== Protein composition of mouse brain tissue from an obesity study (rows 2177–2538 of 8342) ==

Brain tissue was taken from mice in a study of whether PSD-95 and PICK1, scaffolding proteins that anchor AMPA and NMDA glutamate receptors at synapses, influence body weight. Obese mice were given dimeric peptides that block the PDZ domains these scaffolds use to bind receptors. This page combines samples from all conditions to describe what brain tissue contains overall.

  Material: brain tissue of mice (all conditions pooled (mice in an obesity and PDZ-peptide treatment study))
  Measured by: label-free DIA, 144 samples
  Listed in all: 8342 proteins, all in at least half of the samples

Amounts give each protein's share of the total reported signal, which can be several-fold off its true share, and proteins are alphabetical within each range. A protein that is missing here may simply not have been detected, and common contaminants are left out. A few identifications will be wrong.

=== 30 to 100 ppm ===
gene	protein
Abcb7	Iron-sulfur clusters transporter ABCB7, mitochondrial
Acad8	Isobutyryl-CoA dehydrogenase, mitochondrial
Acbd6	Acyl-CoA-binding domain-containing protein 6
Acot11	Acyl-coenzyme A thioesterase 11
Acp6	Lysophosphatidic acid phosphatase type 6
Acsf3	Malonate--CoA ligase ACSF3, mitochondrial
Adcy9	Adenylate cyclase type 9
Adgrl3	Adhesion G protein-coupled receptor L3
Afdn	Afadin
Afg3l1	Mitochondrial inner membrane m-AAA protease component AFG3L1
Agap2	Arf-GAP with GTPase, ANK repeat and PH domain-containing protein 2
Agap3	Arf-GAP with GTPase, ANK repeat and PH domain-containing protein 3
Agfg1	Arf-GAP domain and FG repeat-containing protein 1
Agpat1	1-acyl-sn-glycerol-3-phosphate acyltransferase alpha
Agrn	Agrin
Aifm3	Apoptosis-inducing factor 3
Aip	AH receptor-interacting protein
Akap7	A-kinase anchor protein 7 isoform gamma
Akr1e2	1,5-anhydro-D-fructose reductase
Alyref	THO complex subunit 4
Amer2	APC membrane recruitment protein 2
Ankrd13d	Ankyrin repeat domain-containing protein 13D
Ankrd29	Ankyrin repeat domain 29
Anks1b	Ankyrin repeat and sterile alpha motif domain-containing protein 1B
Anp32b	Acidic leucine-rich nuclear phosphoprotein 32 family member B
Anp32e	Acidic leucine-rich nuclear phosphoprotein 32 family member E
Anxa1	Annexin A1
Ap1s2	AP-1 complex subunit sigma-2
Apba2	Amyloid-beta A4 precursor protein-binding family A member 2
Arap2	Arf-GAP with Rho-GAP domain, ANK repeat and PH domain-containing protein 2
Arfgap2	ADP-ribosylation factor GTPase-activating protein 2
Arfgef1	Brefeldin A-inhibited guanine nucleotide-exchange protein 1
Arfgef2	Brefeldin A-inhibited guanine nucleotide-exchange protein 2
Arfip2	Arfaptin-2
Arglu1	Arginine and glutamate-rich protein 1
Arhgap21	Rho GTPase-activating protein 21
Arhgap32	Rho GTPase-activating protein 32
Arhgap35	Rho GTPase-activating protein 35
Arhgef12	Rho guanine nucleotide exchange factor 12
Arl15	ADP-ribosylation factor-like protein 15
Armt1	Damage-control phosphatase ARMT1
Arrb1	Beta-arrestin-1
Arsb	Arylsulfatase B
Aspscr1	Tether containing UBX domain for GLUT4
Atat1	Alpha-tubulin N-acetyltransferase 1
Atpaf1	ATP synthase mitochondrial F1 complex assembly factor 1
Bag5	BAG family molecular chaperone regulator 5
Bax	Apoptosis regulator BAX
Bcas3	BCAS3 microtubule associated cell migration factor
Bcr	Breakpoint cluster region protein
Braf	Serine/threonine-protein kinase B-raf
Btf3l4	Transcription factor BTF3 homolog 4
Bub3	Mitotic checkpoint protein BUB3
C1qa	Complement C1q subcomponent subunit A
C1qb	Complement C1q subcomponent subunit B
Ccsap	Centriole, cilia and spindle-associated protein
Cd38	ADP-ribosyl cyclase/cyclic ADP-ribose hydrolase 1
Cdk18	Cyclin-dependent kinase 18
Celf6	CUGBP Elav-like family member 6
Chmp7	Charged multivesicular body protein 7
Ciapin1	Anamorsin
Clstn1	Calsyntenin-1
Cmbl	Carboxymethylenebutenolidase homolog
Cmtm4	CKLF-like MARVEL transmembrane domain-containing protein 4
Cmtm5	CKLF-like MARVEL transmembrane domain-containing protein 5
Cnn3	Calponin-3
Cnpy2	Protein canopy homolog 2
Copg1	Coatomer subunit gamma-1
Coro7	Coronin-7
Cpsf6	Cleavage and polyadenylation specificity factor subunit 6
Cpt1a	Carnitine O-palmitoyltransferase 1, liver isoform
Cpt2	Carnitine O-palmitoyltransferase 2, mitochondrial
Crtc1	CREB-regulated transcription coactivator 1
Cryzl2	Quinone oxidoreductase-like protein 2
Ddi2	Protein DDI1 homolog 2
Ddx6	Probable ATP-dependent RNA helicase DDX6
Dek	Protein DEK
Dhodh	Dihydroorotate dehydrogenase (quinone), mitochondrial
Dhrs7	Dehydrogenase/reductase SDR family member 7
Dip2a	Disco interacting protein 2 homolog A
Dlgap3	Disks large-associated protein 3
Dnajb1	DnaJ homolog subfamily B member 1
Dnajb11	DnaJ homolog subfamily B member 11
Dnajb6	DnaJ homolog subfamily B member 6
Dnajc11	DnaJ homolog subfamily C member 11
Dnajc7	DnaJ homolog subfamily C member 7
Dock9	Dedicator of cytokinesis 9
Dr1	Protein Dr1
Ech1	Delta(3,5)-Delta(2,4)-dienoyl-CoA isomerase, mitochondrial
Ecpas	Proteasome adapter and scaffold protein ECM29
Ecsit	Evolutionarily conserved signaling intermediate in Toll pathway, mitochondrial
Eif1a	Eukaryotic translation initiation factor 1A
Eif3i	Eukaryotic translation initiation factor 3 subunit I
Eif3k	Eukaryotic translation initiation factor 3 subunit K
Eif4g3	Eukaryotic translation initiation factor 4 gamma, 3
Eif6	Eukaryotic translation initiation factor 6
Elavl4	ELAV-like protein 4
Emc1	ER membrane protein complex subunit 1
Emc8	ER membrane protein complex subunit 8
Eml1	Echinoderm microtubule-associated protein-like 1
Enah	Protein enabled homolog
Eri3	ERI1 exoribonuclease 3
Ermp1	Endoplasmic reticulum metallopeptidase 1
Ero1a	ERO1-like protein alpha
Esrra	Steroid hormone receptor ERR1
Ethe1	Persulfide dioxygenase ETHE1, mitochondrial
Exoc1	Exocyst complex component 1
Exoc5	Exocyst complex component 5
Exoc6b	Exocyst complex component 6B
Exoc7	Exocyst complex component 7
Ezr	Ezrin
Faf1	FAS-associated factor 1
Fam169a	Soluble lamin-associated protein of 75 kDa
Farsa	Phenylalanine--tRNA ligase alpha subunit
Fermt2	Fermitin family homolog 2
Fkbp8	Peptidyl-prolyl cis-trans isomerase FKBP8
Flad1	FAD synthase
Fxn	Frataxin, mitochondrial
Gabarapl1	Gamma-aminobutyric acid receptor-associated protein-like 1
Gabrb2	Gamma-aminobutyric acid receptor subunit beta-2
Gabrb3	Gamma-aminobutyric acid receptor subunit beta-3
Gar1	H/ACA ribonucleoprotein complex subunit 1
Gbe1	1,4-alpha-glucan-branching enzyme
Gc	Vitamin D-binding protein
Ghitm	Growth hormone-inducible transmembrane protein
Gm27029	Alanyl-tRNA editing protein Aarsd1
Gm56451	Predicted gene, 56451
Gmds	GDP-mannose 4,6 dehydratase
Gng7	Guanine nucleotide-binding protein G(I)/G(S)/G(O) subunit gamma-7
Gnpda1	Glucosamine-6-phosphate deaminase 1
Golga7	Golgin subfamily A member 7
GOLGA7B	Golgin subfamily A member 7B
Gpaa1	GPI-anchor transamidase component GPAA1
Gprc5b	G-protein coupled receptor family C group 5 member B
Gpsm1	G-protein-signaling modulator 1
Gria1	Glutamate receptor 1
Gria3	Glutamate receptor 3
Grin1	Glutamate receptor
Grm1	Metabotropic glutamate receptor 1
Grm5	Metabotropic glutamate receptor 5
Gspt1	Eukaryotic peptide chain release factor GTP-binding subunit ERF3A
Gspt2	Eukaryotic peptide chain release factor GTP-binding subunit ERF3B
Gucy1a1	Guanylate cyclase soluble subunit alpha-1
Habp4	Intracellular hyaluronan-binding protein 4
Hebp1	Heme-binding protein 1
Hmgn2	Non-histone chromosomal protein HMG-17
Igbp1	Immunoglobulin-binding protein 1
Igsf21	Immunoglobulin superfamily member 21
Inpp5a	Inositol polyphosphate-5-phosphatase A
Isca1	Iron-sulfur cluster assembly 1 homolog, mitochondrial
Itgav	Integrin alpha-V
Itsn2	Intersectin 2
Kars1	Lysine--tRNA ligase
Kcnc2	Voltage-gated potassium channel KCNC2
Khdrbs2	KH domain-containing, RNA-binding, signal transduction-associated protein 2
Kifbp	KIF-binding protein
Kng1	Kininogen-1
Ktn1	Kinectin
Kyat3	Kynurenine--oxoglutarate transaminase 3
Lactb	Serine beta-lactamase-like protein LACTB, mitochondrial
Lamtor1	Ragulator complex protein LAMTOR1
Lamtor5	Ragulator complex protein LAMTOR5
Lcp1	Plastin-2
Lman2l	VIP36-like protein
Lrrc40	Leucine-rich repeat-containing protein 40
Lzic	Protein LZIC
Lztfl1	Leucine zipper transcription factor-like protein 1
Macroh2a2	Core histone macro-H2A.2
Magi2	Membrane-associated guanylate kinase, WW and PDZ domain-containing protein 2
Manf	Mesencephalic astrocyte-derived neurotrophic factor
Mapk9	Mitogen-activated protein kinase 9
Mfsd6	Major facilitator superfamily domain-containing protein 6
Mical3	[F-actin]-monooxygenase MICAL3
Micu3	Calcium uptake protein 3, mitochondrial
Mlc1	Membrane protein MLC1
Mob2	MOB kinase activator 2
Mob4	MOB-like protein phocein
Mocs3	Adenylyltransferase and sulfurtransferase MOCS3
Mrpl45	Large ribosomal subunit protein mL45
Mrpl50	Large ribosomal subunit protein mL50
Mrps27	Small ribosomal subunit protein mS27
Mt-Cyb	Cytochrome b
Mtfr1l	Mitochondrial fission regulator 1-like
Mtg1	Mitochondrial ribosome-associated GTPase 1
Mtmr2	Phosphatidylinositol-3,5-bisphosphate 3-phosphatase MTMR2
Mtmr9	Myotubularin-related protein 9
Mtnd1	NADH-ubiquinone oxidoreductase chain 1
Mtss2	Protein MTSS 2
Mtx3	Metaxin
Myl6b	Myosin light chain 6B
Ncln	BOS complex subunit NCLN
Ncoa5	Nuclear receptor coactivator 5
Ncstn	Nicastrin
Neb	Nebulin
Nectin1	Nectin-1
Nedd4	E3 ubiquitin-protein ligase NEDD4
Neo1	Neogenin
Nid2	Nidogen-2
Nit2	Omega-amidase NIT2
Nlgn3	Neuroligin-3
Nomo1	BOS complex subunit NOMO1
Nploc4	Nuclear protein localization protein 4 homolog
Nptxr	
Nqo1	NAD(P)H dehydrogenase [quinone] 1
Nrf1	Nrf1 protein
Nrn1	Neuritin
Nt5c2	Cytosolic purine 5'-nucleotidase
Nudt10/Nudt11	Diphosphoinositol polyphosphate phosphohydrolase 3-alpha
Nudt2	Bis(5'-nucleosyl)-tetraphosphatase [asymmetrical]
Nudt21	Cleavage and polyadenylation specificity factor subunit 5
Ociad1	OCIA domain-containing protein 1
Ocrl	Inositol polyphosphate 5-phosphatase OCRL
Olfm1	Noelin
Oscp1	Organic solute carrier partner 1
Pacs2	Phosphofurin acidic cluster sorting protein 2
Pcbd2	4a-hydroxytetrahydrobiopterin dehydratase
Pdk1	[Pyruvate dehydrogenase (acetyl-transferring)] kinase isozyme 1, mitochondrial
Pef1	Peflin
Pfdn1	Prefoldin subunit 1
Pfdn4	Prefoldin subunit 4
Pgm3	Phosphoacetylglucosamine mutase
Pi4k2a	Phosphatidylinositol 4-kinase type 2-alpha
Pin4	Peptidyl-prolyl cis-trans isomerase NIMA-interacting 4
Pithd1	PITH domain-containing protein 1
Pkia	cAMP-dependent protein kinase inhibitor alpha
Plcg1	1-phosphatidylinositol 4,5-bisphosphate phosphodiesterase gamma-1
Plxna1	Plexin-A1
Plxnd1	Plexin-D1
Pmpca	Mitochondrial-processing peptidase subunit alpha
Pomgnt2	Protein O-linked-mannose beta-1,4-N-acetylglucosaminyltransferase 2
Ppfia2	Liprin-alpha-2
Ppm1b	Protein phosphatase 1B
Ppp1r1a	Protein phosphatase 1 regulatory subunit 1A
Ppp1r21	Protein phosphatase 1 regulatory subunit 21
Ppp2r5a	Serine/threonine-protein phosphatase 2A 56 kDa regulatory subunit alpha isoform
Ppt1	Palmitoyl-protein thioesterase 1
Preb	Guanine nucleotide-exchange factor SEC12
Prune2	Protein prune homolog 2
Psmc1	26S proteasome regulatory subunit 4
Ptk2	Focal adhesion kinase 1
Ptpn23	Tyrosine-protein phosphatase non-receptor type 23
Ptrh2	Peptidyl-tRNA hydrolase 2, mitochondrial
Qars1	Glutamine--tRNA ligase
QNG1	Queuosine 5'-phosphate N-glycosylase/hydrolase
Rab12	Ras-related protein Rab-12
Rab24	Ras-related protein Rab-24
Rab33b	Ras-related protein Rab-33B
Rab39b	Ras-related protein Rab-39B
Rab3b	Ras-related protein Rab-3B
Rabgap1	Rab GTPase-activating protein 1
Rbbp4	Histone-binding protein RBBP4
Rbp1	Retinol-binding protein 1
Rem2	GTP-binding protein REM 2
Rgs20	Regulator of G-protein signaling 20
Ric8a	Chaperone Ric-8A
Rmdn1	Regulator of microtubule dynamics protein 1
Rock1	Rho-associated protein kinase 1
Rp2	Protein XRP2
Rpl36a	Large ribosomal subunit protein eL42
Rps24	Small ribosomal subunit protein eS24
Rras2	Ras-related protein R-Ras2
Rrbp1	Ribosome-binding protein 1
RTRAF	RNA transcription, translation and transport factor protein
S100a16	Protein S100-A16
Sbds	Ribosome maturation protein SBDS
Scarb2	Lysosome membrane protein 2
Scfd1	Sec1 family domain-containing protein 1
Scg3	Secretogranin-3
Sdc3	Syndecan-3
Sez6l2	Seizure 6-like protein 2
Sf3a3	Splicing factor 3A subunit 3
Sf3b1	Splicing factor 3B subunit 1
Sf3b3	Splicing factor 3B subunit 3
Sh3gl1	Endophilin-A2
Sh3kbp1	SH3 domain-containing kinase-binding protein 1
Shank2	SH3 and multiple ankyrin repeat domains protein 2
Skic8	Superkiller complex protein 8
Slc14a1	Urea transporter 1
Slc20a2	Sodium-dependent phosphate transporter 2
Slc22a23	Solute carrier family 22 member 23
Slc24a4	Sodium/potassium/calcium exchanger 4
Slc25a51	Mitochondrial nicotinamide adenine dinucleotide transporter SLC25A51
Slc30a1	Proton-coupled zinc antiporter SLC30A1
Slc39a10	Zinc transporter ZIP10
Slc39a12	Zinc transporter ZIP12
Slc39a6	Zinc transporter ZIP6
Slc4a10	Sodium-driven chloride bicarbonate exchanger
Slc4a8	Electroneutral sodium bicarbonate exchanger 1
Slc9a1	Sodium/hydrogen exchanger 1
Slk	STE20-like serine/threonine-protein kinase
Smarcc2	SWI/SNF related, matrix associated, actin dependent regulator of chromatin, subfamily c, member 2
Smim18	Small integral membrane protein 18
Snx15	Sorting nexin-15
Snx30	Sorting nexin-30
Sparc	SPARC
Srp68	Signal recognition particle subunit SRP68
Srpk2	SRSF protein kinase 2
Srrm2	Serine/arginine repetitive matrix protein 2
Ssbp1	Single-stranded DNA-binding protein
Stt3a	Dolichyl-diphosphooligosaccharide--protein glycosyltransferase subunit STT3A
Stum	Protein stum homolog
Stx16	Syntaxin-16
Stx6	Syntaxin-6
Sumo1	Small ubiquitin-related modifier 1
Synrg	Synergin gamma
Sytl4	Synaptotagmin-like protein 4
Tacc1	Transforming acidic coiled-coil-containing protein 1
Taco1	Translational activator of cytochrome c oxidase 1
Tagln	Transgelin
Tagln2	Transgelin-2
Tcerg1	Transcription elongation regulator 1
Tesc	Calcineurin B homologous protein 3
Them6	Protein THEM6
Thumpd1	THUMP domain-containing protein 1
Tial1	Nucleolysin TIAR
Timm13	Mitochondrial import inner membrane translocase subunit Tim13
Timm22	Mitochondrial import inner membrane translocase subunit Tim22
Tiprl	TIP41-like protein
Tjp1	Zona occludens protein 1
Tln1	Talin-1
Tm9sf2	Transmembrane 9 superfamily member 2
Tm9sf4	Transmembrane 9 superfamily member 4
Tmem109	Voltage-gated monoatomic cation channel TMEM109
Tmem33	Transmembrane protein 33
Tmem43	Transmembrane protein 43
Tmsb15l	Thymosin beta 15b like
Tnik	non-specific serine/threonine protein kinase
Tnpo2	Transportin-2
Tomm34	Mitochondrial import receptor subunit TOM34
Tomm5	Mitochondrial import receptor subunit TOM5 homolog
Top1	DNA topoisomerase 1
Trappc4	Trafficking protein particle complex subunit 4
Trappc5	Trafficking protein particle complex subunit 5
Trio	Triple functional domain protein
Tsc1	Hamartin
Tsc22d3	TSC22 domain family protein 3
Ttyh2	Protein tweety homolog 2
Twf2	Twinfilin-2
Txndc5	Thioredoxin domain-containing protein 5
Txnrd2	Thioredoxin reductase 2, mitochondrial
Uap1l1	UDP-N-acetylhexosamine pyrophosphorylase-like protein 1
Uba5	Ubiquitin-like modifier-activating enzyme 5
Uba6	Ubiquitin-like modifier-activating enzyme 6
Ubl3	Ubiquitin-like protein 3
Ubr4	E3 ubiquitin-protein ligase UBR4
Uchl5	Ubiquitin carboxyl-terminal hydrolase isozyme L5
Ufd1	Ubiquitin recognition factor in ER-associated degradation protein 1
Unc13a	Unc-13 homolog A
Upf1	Regulator of nonsense transcripts 1
Usp15	Ubiquitin carboxyl-terminal hydrolase 15
Vac14	Protein VAC14 homolog
Vps13c	Intermembrane lipid transfer protein VPS13C
Vps25	Vacuolar protein-sorting-associated protein 25
Vps33a	Vacuolar protein sorting-associated protein 33A
Vps52	Vacuolar protein sorting-associated protein 52 homolog
Vti1a	Vesicle transport through interaction with t-SNAREs homolog 1A
Vwa5a	von Willebrand factor A domain-containing protein 5A
Vwa8	von Willebrand factor A domain-containing protein 8
Wdr48	WD repeat-containing protein 48
Wnk2	non-specific serine/threonine protein kinase
Zfyve1	Zinc finger FYVE domain-containing protein 1
Zranb2	Zinc finger Ran-binding domain-containing protein 2